# beta'COP Coatomer subunit beta' in Drosophila melanogaster [O62621]

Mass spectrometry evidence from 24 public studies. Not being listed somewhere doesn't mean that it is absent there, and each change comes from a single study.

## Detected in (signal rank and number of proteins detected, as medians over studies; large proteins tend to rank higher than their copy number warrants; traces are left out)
• S2R+ cells: no. 160 of 4200 (1 study)
• male accessory gland: no. 140 of 1500 (1 study)
• S2 cells (Drosophila melanogaster with Cricket paralysis virus): no. 190 of 1400 (1 study)
• S2 cells: no. 200 of 1400 (1 study)
• midgut: no. 260 of 1900 (2 studies, 240 to 280)
• preblastoderm embryo extract: no. 390 of 2500 (1 study)
• larva: no. 810 of 5100 (2 studies, 740 to 880)
• testis: no. 930 of 5700 (1 study)
• prepupa: no. 1100 of 6900 (1 study)
• head: no. 940 of 4600 (4 studies, 230 to 1100)
• trachea: no. 380 of 700 (1 study)
• whole body: no. 1100 of 3100 (3 studies, 880 to 1500)
• flight muscle: no. 930 of 2200 (1 study)
• female reproductive tract: no. 950 of 1700 (1 study)

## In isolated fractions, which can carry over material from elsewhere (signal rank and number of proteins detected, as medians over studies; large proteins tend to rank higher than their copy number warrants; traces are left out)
• S2 cells, lipid droplets: no. 110 of 4100 (1 study)
• ovarian somatic cells, chromatin: no. 190 of 690 (1 study)
• L2-4 cells, soluble nuclear extract: no. 470 of 3800 (1 study)
• L2-4 cells, cytoplasm: no. 540 of 3300 (1 study)
• embryo, nucleus: no. 580 of 3600 (1 study)
• L2-4 cells, chromatin: no. 580 of 3400 (1 study)
• L2-4 cells, membranes: no. 700 of 3900 (1 study)
• L2-4 cells, final pellet: no. 800 of 3300 (1 study)
• Kc167 cells, nucleus: no. 890 of 3600 (1 study)

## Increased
• dissected guts of adult female Drosophila melanogaster; P. entomophila infection (16 h) vs uninfected: 1.7x (n=5)

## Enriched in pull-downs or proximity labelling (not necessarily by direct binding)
• NeutrAvidin pull-downs of biotinylated proteins from fat body of Drosophila melanogaster larvae 6 h after wing imaginal disc ablation; Golgi Mgat2-TurboID vs lacZ without TurboID: 4.6x (n=3)
• NeutrAvidin pull-downs of biotinylated proteins from fat body of Drosophila melanogaster larvae 6 h after wing imaginal disc ablation; cytosolic V5-TurboID vs lacZ without TurboID: 20x (n=3)
• NeutrAvidin pull-downs of biotinylated proteins from fat body of Drosophila melanogaster larvae 0 h after wing imaginal disc ablation; cytosolic V5-TurboID vs lacZ without TurboID: 29x (n=3)
• NeutrAvidin pull-downs of biotinylated proteins from fat body of non-ablated Drosophila melanogaster larvae, sampled at the 0 h time point; cytosolic V5-TurboID vs lacZ without TurboID: 29x (n=3)
• NeutrAvidin pull-downs of biotinylated proteins from fat body of non-ablated Drosophila melanogaster larvae, sampled at the 6 h time point; Golgi Mgat2-TurboID vs lacZ without TurboID: 3.3x (n=3)
• co-immunoprecipitates from Drosophila melanogaster tissue; Sickie co-immunoprecipitation vs mCherry control: quantified only in Sickie pull-down (n=3)